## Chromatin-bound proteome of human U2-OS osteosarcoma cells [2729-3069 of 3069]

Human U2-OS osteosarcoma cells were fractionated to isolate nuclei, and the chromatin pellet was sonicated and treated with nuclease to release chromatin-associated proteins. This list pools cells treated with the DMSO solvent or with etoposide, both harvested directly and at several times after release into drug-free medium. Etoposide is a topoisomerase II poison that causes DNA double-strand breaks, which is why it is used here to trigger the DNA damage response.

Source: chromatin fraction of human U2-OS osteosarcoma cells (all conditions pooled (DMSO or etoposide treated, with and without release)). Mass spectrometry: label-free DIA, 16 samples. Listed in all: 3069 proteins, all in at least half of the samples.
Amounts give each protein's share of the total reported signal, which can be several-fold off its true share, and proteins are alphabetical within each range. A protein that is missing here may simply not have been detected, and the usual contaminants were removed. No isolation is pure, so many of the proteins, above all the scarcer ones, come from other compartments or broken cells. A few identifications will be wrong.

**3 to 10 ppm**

| Symbol | Description |
| --- | --- |
| ABCD1 | ATP-binding cassette sub-family D member 1 |
| ABI1 | Abl interactor 1 |
| ACLY | ATP-citrate synthase |
| ACSL3 | Fatty acid CoA ligase Acsl3 |
| AMOTL1 | Angiomotin-like protein 1 |
| ANAPC16 | Anaphase-promoting complex subunit 16 |
| ANAPC2 | Anaphase-promoting complex subunit 2 |
| ANLN | Anillin |
| ARL1 | ADP-ribosylation factor-like protein 1 |
| AURKA | Aurora kinase A |
| AZGP1 | Zinc-alpha-2-glycoprotein |
| BBX | HMG box transcription factor BBX |
| BCL2L1 | Bcl-2-like protein 1 |
| BLVRB | Flavin reductase (NADPH) |
| CASZ1 | Zinc finger protein castor homolog 1 |
| CCBE1 | Collagen and calcium-binding EGF domain-containing protein 1 |
| CCN2 | CCN family member 2 |
| CDC42BPA | Serine/threonine-protein kinase MRCK alpha |
| CDKN2AIPNL | CDKN2AIP N-terminal-like protein |
| CEBPG | CCAAT/enhancer-binding protein gamma |
| CEP41 | Centrosomal protein of 41 kDa |
| CEP63 | Centrosomal protein of 63 kDa |
| CHCHD2 | Coiled-coil-helix-coiled-coil-helix domain-containing protein 2 |
| CNNM4 | Metal transporter CNNM4 |
| CNTROB | Centrobin |
| COX14 | Cytochrome c oxidase assembly protein COX14 |
| CPM | Carboxypeptidase M |
| CXXC5 | CXXC-type zinc finger protein 5 |
| DIS3 | Exosome complex exonuclease RRP44 |
| DNAJC16 | DnaJ homolog subfamily C member 16 |
| DROSHA | Ribonuclease 3 |
| EGR2 | E3 SUMO-protein ligase EGR2 |
| EIF3D | Eukaryotic translation initiation factor 3 subunit D |
| EIF3E | Eukaryotic translation initiation factor 3 subunit E |
| EIF4E | Eukaryotic translation initiation factor 4E |
| EIF4G1 | Eukaryotic translation initiation factor 4 gamma 1 |
| EIF5A | Eukaryotic translation initiation factor 5A-1 |
| EPHA2 | Ephrin type-A receptor 2 |
| ERCC1 | DNA excision repair protein ERCC-1 |
| ERP44 | Endoplasmic reticulum resident protein 44 |
| EZH1 | Histone-lysine N-methyltransferase EZH1 |
| FBXO46 | F-box only protein 46 |
| FEN1 | Flap endonuclease 1 |
| FMNL3 | Formin-like protein 3 |
| FUT4 | Alpha-(1,3)-fucosyltransferase 4 |
| G6PD | Glucose-6-phosphate 1-dehydrogenase |
| GAPDHS | Glyceraldehyde-3-phosphate dehydrogenase, testis-specific |
| GART | Trifunctional purine biosynthetic protein adenosine-3 |
| GINS3 | DNA replication complex GINS protein PSF3 |
| GOLT1B | Vesicle transport protein GOT1B |
| HDGF | Hepatoma-derived growth factor |
| HELLS | Lymphoid-specific helicase |
| HMGB2 | High mobility group protein B2 |
| HOXC9 | Homeobox protein Hox-C9 |
| HSPBP1 | Hsp70-binding protein 1 |
| IFFO2 | Intermediate filament family orphan 2 |
| INF2 | Inverted formin-2 |
| INTS15 | Integrator complex subunit 15 |
| KLHL15 | Kelch-like protein 15 |
| LAMC1 | Laminin subunit gamma-1 |
| LAMP1 | Lysosome-associated membrane glycoprotein 1 |
| LAMTOR4 | Ragulator complex protein LAMTOR4 |
| LENG8 | Leukocyte receptor cluster member 8 |
| LRRC8E | Volume-regulated anion channel subunit LRRC8E |
| MAFK | Transcription factor MafK |
| MAGEA1 | Melanoma-associated antigen 1 |
| MAIP1 | m-AAA protease-interacting protein 1, mitochondrial |
| MBIP | MAP3K12-binding inhibitory protein 1 |
| MFN2 | Mitofusin-2 |
| MRM3 | rRNA methyltransferase 3, mitochondrial |
| MRPL33 | Large ribosomal subunit protein bL33m |
| MRPS25 | Small ribosomal subunit protein mS25 |
| MSH2 | DNA mismatch repair protein Msh2 |
| MSN | Moesin |
| MTFR1 | Mitochondrial fission regulator 1 |
| MTHFD1 | C-1-tetrahydrofolate synthase, cytoplasmic |
| N4BP2L2 | NEDD4-binding protein 2-like 2 |
| NDE1 | Nuclear distribution protein nudE homolog 1 |
| NEMP2 | Nuclear envelope integral membrane protein 2 |
| NFYA | Nuclear transcription factor Y subunit alpha |
| NIN | Ninein |
| NOL4L | Nucleolar protein 4-like |
| NPC1 | NPC intracellular cholesterol transporter 1 |
| NPIPB2 | Nuclear pore complex-interacting protein family member B2 |
| NR2C1 | Nuclear receptor subfamily 2 group C member 1 |
| OMA1 | Metalloendopeptidase OMA1, mitochondrial |
| OPA1 | Dynamin-like GTPase OPA1, mitochondrial |
| PA2G4 | Proliferation-associated protein 2G4 |
| PDE8A | High affinity cAMP-specific and IBMX-insensitive 3',5'-cyclic phosphodiesterase 8A |
| PIAS1 | E3 SUMO-protein ligase PIAS1 |
| PNISR | Arginine/serine-rich protein PNISR |
| PPP2R5E | Serine/threonine-protein phosphatase 2A 56 kDa regulatory subunit epsilon isoform |
| PSMC2 | 26S proteasome regulatory subunit 7 |
| PSMC5 | 26S proteasome regulatory subunit 8 |
| PSMC6 | 26S proteasome regulatory subunit 10B |
| PSME3 | Proteasome activator complex subunit 3 |
| RAB11FIP2 | Rab11 family-interacting protein 2 |
| RANBP6 | Ran-binding protein 6 |
| RBPMS | RNA-binding protein with multiple splicing |
| RDH11 | Retinol dehydrogenase 11 |
| RECQL4 | ATP-dependent DNA helicase Q4 |
| RIOX2 | Ribosomal oxygenase 2 |
| RPUSD3 | Mitochondrial mRNA pseudouridine synthase RPUSD3 |
| RSRC1 | Serine/Arginine-related protein 53 |
| RTF2 | Replication termination factor 2 |
| SAP30BP | SAP30-binding protein |
| SAV1 | Protein salvador homolog 1 |
| SERPINE1 | Plasminogen activator inhibitor 1 |
| SHROOM2 | Protein Shroom2 |
| SIRT7 | NAD-dependent protein deacetylase sirtuin-7 |
| SLAIN2 | SLAIN motif-containing protein 2 |
| SLF2 | SMC5-SMC6 complex localization factor protein 2 |
| SRC | Proto-oncogene tyrosine-protein kinase Src |
| SREBF2 | Sterol regulatory element-binding protein 2 |
| STAT1 | Signal transducer and activator of transcription 1-alpha/beta |
| TAF10 | Transcription initiation factor TFIID subunit 10 |
| TAF1C | TATA box-binding protein-associated factor RNA polymerase I subunit C |
| TAGLN2 | Transgelin-2 |
| TCF12 | Transcription factor 12 |
| TFB2M | Dimethyladenosine transferase 2, mitochondrial |
| TICRR | Treslin |
| TIMM8A | Mitochondrial import inner membrane translocase subunit Tim8 A |
| TIMP3 | Metalloproteinase inhibitor 3 |
| TMEM35B | Transmembrane protein 35B |
| TMOD1 | Tropomodulin-1 |
| TNFAIP1 | BTB/POZ domain-containing adapter for CUL3-mediated RhoA degradation protein 2 |
| TOR4A | Torsin-4A |
| TPI1 | Triosephosphate isomerase |
| TRIM35 | E3 ubiquitin-protein ligase TRIM35 |
| VAMP3 | Vesicle-associated membrane protein 3 |
| VAMP7 | Vesicle-associated membrane protein 7 |
| VPS4A | Vacuolar protein sorting-associated protein 4A |
| YIPF5 | Protein YIPF5 |
| ZBTB39 | Zinc finger and BTB domain-containing protein 39 |
| ZBTB48 | Zinc finger and BTB domain-containing protein 48 |
| ZEB1 | Zinc finger E-box-binding homeobox 1 |
| ZFP14 | Zinc finger protein 14 homolog |
| ZFP62 | Zinc finger protein 62 homolog |
| ZNF200 | Zinc finger protein 200 |
| ZNF317 | Zinc finger protein 317 |
| ZNF639 | Zinc finger protein 639 |
| ZNF691 | Zinc finger protein 691 |

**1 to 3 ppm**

| Gene | Protein name |
| --- | --- |
| ABLIM3 | Actin-binding LIM protein 3 |
| ABRAXAS1 | BRCA1-A complex subunit Abraxas 1 |
| ACADVL | Very long-chain specific acyl-CoA dehydrogenase, mitochondrial |
| ADD2 | Beta-adducin |
| AFF1 | AF4/FMR2 family member 1 |
| AGO2 | Protein argonaute-2 |
| AHCY | Adenosylhomocysteinase |
| ALDH1B1 | Aldehyde dehydrogenase X, mitochondrial |
| ANAPC13 | Anaphase-promoting complex subunit 13 |
| ANXA1 | Annexin A1 |
| AP1M1 | AP-1 complex subunit mu-1 |
| AP1S1 | AP-1 complex subunit sigma-1A |
| APMAP | Adipocyte plasma membrane-associated protein |
| APOL2 | Apolipoprotein L2 |
| ASXL2 | Putative Polycomb group protein ASXL2 |
| B3GALT6 | Beta-1,3-galactosyltransferase 6 |
| BHLHE41 | Class E basic helix-loop-helix protein 41 |
| BRCA2 | Breast cancer type 2 susceptibility protein |
| BRCC3 | Lys-63-specific deubiquitinase BRCC36 |
| C1orf198 | Uncharacterized protein C1orf198 |
| CADM4 | Cell adhesion molecule 4 |
| CBX7 | Chromobox protein homolog 7 |
| CCDC102A | Coiled-coil domain-containing protein 102A |
| CCDC14 | Coiled-coil domain-containing protein 14 |
| CDC20 | Cell division cycle protein 20 homolog |
| CDK2 | Cyclin-dependent kinase 2 |
| CEMIP2 | Cell surface hyaluronidase CEMIP2 |
| CEP44 | Centrosomal protein of 44 kDa |
| CEP55 | Centrosomal protein of 55 kDa |
| CHD6 | Chromodomain-helicase-DNA-binding protein 6 |
| CHMP2A | Charged multivesicular body protein 2a |
| CHP1 | Calcineurin B homologous protein 1 |
| CLK4 | Dual specificity protein kinase CLK4 |
| CNOT1 | CCR4-NOT transcription complex subunit 1 |
| COBL | Protein cordon-bleu |
| COL8A1 | Collagen alpha-1(VIII) chain |
| COMT | Catechol O-methyltransferase |
| CPOX | Oxygen-dependent coproporphyrinogen-III oxidase, mitochondrial |
| DCAF4 | DDB1- and CUL4-associated factor 4 |
| DEPDC1B | DEP domain-containing protein 1B |
| DHRS13 | Dehydrogenase/reductase SDR family member 13 |
| DHRS4 | Dehydrogenase/reductase SDR family member 4 |
| DRG1 | Developmentally-regulated GTP-binding protein 1 |
| E4F1 | Transcription factor E4F1 |
| ECT2 | Protein ECT2 |
| EFNB1 | Ephrin-B1 |
| EIF3B | Eukaryotic translation initiation factor 3 subunit B |
| EIF4G2 | Eukaryotic translation initiation factor 4 gamma 2 |
| ELF2 | ETS-related transcription factor Elf-2 |
| EPN2 | Epsin-2 |
| ERI1 | 3'-5' exoribonuclease 1 |
| FNBP4 | Formin-binding protein 4 |
| FRYL | Protein furry homolog-like |
| G2E3 | G2/M phase-specific E3 ubiquitin-protein ligase |
| GATA4 | Transcription factor GATA-4 |
| GTF2H3 | General transcription factor IIH subunit 3 |
| GZF1 | GDNF-inducible zinc finger protein 1 |
| HMGB3 | High mobility group protein B3 |
| HPSE | Heparanase |
| HSD17B12 | Very-long-chain 3-oxoacyl-CoA reductase |
| HYOU1 | Hypoxia up-regulated protein 1 |
| ICE2 | Little elongation complex subunit 2 |
| ILK | Scaffold protein ILK |
| ING1 | Inhibitor of growth protein 1 |
| ING2 | Inhibitor of growth protein 2 |
| IPO7 | Importin-7 |
| IQGAP2 | Ras GTPase-activating-like protein IQGAP2 |
| IRF8 | Interferon regulatory factor 8 |
| IST1 | IST1 homolog |
| ITPKA | Inositol-trisphosphate 3-kinase A |
| JARID2 | Protein Jumonji |
| KDM6A | Lysine-specific demethylase 6A |
| KIF27 | Kinesin-like protein KIF27 |
| KNL1 | Outer kinetochore KNL1 complex subunit KNL1 |
| LEF1 | Lymphoid enhancer-binding factor 1 |
| LIN37 | Protein lin-37 homolog |
| LNPEP | Leucyl-cystinyl aminopeptidase |
| LRP1 | Prolow-density lipoprotein receptor-related protein 1 |
| LRP10 | Low-density lipoprotein receptor-related protein 10 |
| MAD1L1 | Mitotic spindle assembly checkpoint protein MAD1 |
| MBD3 | Methyl-CpG-binding domain protein 3 |
| MBTPS1 | Membrane-bound transcription factor site-1 protease |
| MCAM | Cell surface glycoprotein MUC18 |
| MLF1 | Myeloid leukemia factor 1 |
| MLLT6 | Protein AF-17 |
| MYH16 | Putative uncharacterized protein MYH16 |
| MYOF | Myoferlin |
| NACA | Nascent polypeptide-associated complex subunit alpha, muscle-specific form |
| NAPA | Alpha-soluble NSF attachment protein |
| NBAS | NBAS subunit of NRZ tethering complex |
| NCAPD3 | Condensin-2 complex subunit D3 |
| NCOA4 | Nuclear receptor coactivator 4 |
| NEDD4L | E3 ubiquitin-protein ligase NEDD4-like |
| NELFB | Negative elongation factor B |
| NMNAT1 | Nicotinamide/nicotinic acid mononucleotide adenylyltransferase 1 |
| NR0B1 | Nuclear receptor subfamily 0 group B member 1 |
| NSRP1 | Nuclear speckle splicing regulatory protein 1 |
| PABPC5 | Polyadenylate-binding protein 5 |
| PAFAH1B3 | Platelet-activating factor acetylhydrolase IB subunit alpha1 |
| PALB2 | Partner and localizer of BRCA2 |
| PAM | Peptidyl-glycine alpha-amidating monooxygenase |
| PDE4DIP | Myomegalin |
| PDIA6 | Protein disulfide-isomerase A6 |
| PDZD11 | PDZ domain-containing protein 11 |
| PEX16 | Peroxisomal membrane protein PEX16 |
| PFKP | ATP-dependent 6-phosphofructokinase, platelet type |
| PLAT | Tissue-type plasminogen activator |
| PLEKHG1 | Pleckstrin homology domain-containing family G member 1 |
| PLXNB2 | Plexin-B2 |
| PMPCB | Mitochondrial-processing peptidase subunit beta |
| POLD1 | DNA polymerase delta catalytic subunit |
| POLE | DNA polymerase epsilon catalytic subunit A |
| POLR3A | DNA-directed RNA polymerase III subunit RPC1 |
| POLR3C | DNA-directed RNA polymerase III subunit RPC3 |
| POU2F1 | POU domain, class 2, transcription factor 1 |
| PPP2R5D | Serine/threonine-protein phosphatase 2A 56 kDa regulatory subunit delta isoform |
| PRDX4 | Peroxiredoxin-4 |
| PRIM2 | DNA primase large subunit |
| PRORP | Mitochondrial ribonuclease P catalytic subunit |
| PSMA4 | Proteasome subunit alpha type-4 |
| PSMA5 | Proteasome subunit alpha type-5 |
| PSMD2 | 26S proteasome non-ATPase regulatory subunit 2 |
| PSMD3 | 26S proteasome non-ATPase regulatory subunit 3 |
| PSMD6 | 26S proteasome non-ATPase regulatory subunit 6 |
| PSMD7 | 26S proteasome non-ATPase regulatory subunit 7 |
| PSRC1 | Proline/serine-rich coiled-coil protein 1 |
| PTPN14 | Tyrosine-protein phosphatase non-receptor type 14 |
| QRICH1 | Transcriptional regulator QRICH1 |
| RAD50 | DNA repair protein RAD50 |
| RAD52 | DNA repair protein RAD52 homolog |
| RBM27 | RNA-binding protein 27 |
| RCC1L | RCC1-like G exchanging factor-like protein |
| RNF170 | E3 ubiquitin-protein ligase RNF170 |
| RO60 | RNA-binding protein RO60 |
| RPUSD4 | Pseudouridylate synthase RPUSD4, mitochondrial |
| RXRA/RXRB | Retinoic acid receptor RXR-alpha |
| SALL1 | Sal-like protein 1 |
| SCAF8 | SR-related and CTD-associated factor 8 |
| SCAP | Sterol regulatory element-binding protein cleavage-activating protein |
| SENP5 | Sentrin-specific protease 5 |
| SEPTIN7 | Septin-7 |
| SFMBT1 | Scm-like with four MBT domains protein 1 |
| SH3PXD2A | SH3 and PX domain-containing protein 2A |
| SIGMAR1 | Sigma non-opioid intracellular receptor 1 |
| SLC12A7 | Solute carrier family 12 member 7 |
| SMARCD3 | SWI/SNF-related matrix-associated actin-dependent regulator of chromatin subfamily D member 3 |
| SNTA1 | Alpha-1-syntrophin |
| SOX2 | Transcription factor SOX-2 |
| SPC25 | Kinetochore protein Spc25 |
| STK3 | Serine/threonine-protein kinase 3 |
| STRAP | Serine-threonine kinase receptor-associated protein |
| STX3 | Syntaxin-3 |
| TADA2B | Transcriptional adapter 2-beta |
| TBC1D31 | TBC1 domain family member 31 |
| TIGD1 | Tigger transposable element-derived protein 1 |
| TIMM44 | Mitochondrial import inner membrane translocase subunit TIM44 |
| TMEM223 | Transmembrane protein 223 |
| TMEM245 | Transmembrane protein 245 |
| TMEM39B | Transmembrane protein 39B |
| TMEM63A | Mechanosensitive cation channel TMEM63A |
| TRIM33 | E3 ubiquitin-protein ligase TRIM33 |
| TRMT2A | tRNA (uracil-5-)-methyltransferase homolog A |
| TXNDC5 | Thioredoxin domain-containing protein 5 |
| TYMS | Thymidylate synthase |
| UBAP2L | Ubiquitin-associated protein 2-like |
| UBR4 | E3 ubiquitin-protein ligase UBR4 |
| UNC45A | Protein unc-45 homolog A |
| UPF3B | Regulator of nonsense transcripts 3B |
| USP9Y | Ubiquitin carboxyl-terminal hydrolase 9Y |
| VKORC1L1 | Vitamin K epoxide reductase complex subunit 1-like protein 1 |
| WRAP73 | WD repeat-containing protein WRAP73 |
| WWP2 | NEDD4-like E3 ubiquitin-protein ligase WWP2 |
| XPO1 | Exportin-1 |
| ZBTB11 | Zinc finger and BTB domain-containing protein 11 |
| ZDHHC8 | Palmitoyltransferase ZDHHC8 |
| ZMAT3 | Zinc finger matrin-type protein 3 |
| ZMYM1 | Zinc finger MYM-type protein 1 |
| ZNF652 | Zinc finger protein 652 |
| ZNF768 | Zinc finger protein 768 |
| ZNF791 | Zinc finger protein 791 |
| ZNHIT1 | Zinc finger HIT domain-containing protein 1 |

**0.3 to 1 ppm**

| Gene name | Protein |
| --- | --- |
| ACTN3 | Alpha-actinin-3 |
| BAG5 | BAG family molecular chaperone regulator 5 |
| CBX6 | Chromobox protein homolog 6 |
| CD9 | CD9 antigen |
| EIF2B3 | Translation initiation factor eIF2B subunit gamma |
| FAM3C | Protein FAM3C |
| FANCM | Fanconi anemia group M protein |
| HDAC3 | Histone deacetylase 3 |
| HMGXB4 | HMG domain-containing protein 4 |
| ITPRIP | Inositol 1,4,5-trisphosphate receptor-interacting protein |
| PSD3 | PH and SEC7 domain-containing protein 3 |
| PSMD1 | 26S proteasome non-ATPase regulatory subunit 1 |
| SCMH1 | Polycomb protein SCMH1 |
| SFN | 14-3-3 protein sigma |
| TSG101 | Tumor susceptibility gene 101 protein |
| ZHX2 | Zinc fingers and homeoboxes protein 2 |
| ZKSCAN4 | Zinc finger protein with KRAB and SCAN domains 4 |
| ZNF263 | Zinc finger protein 263 |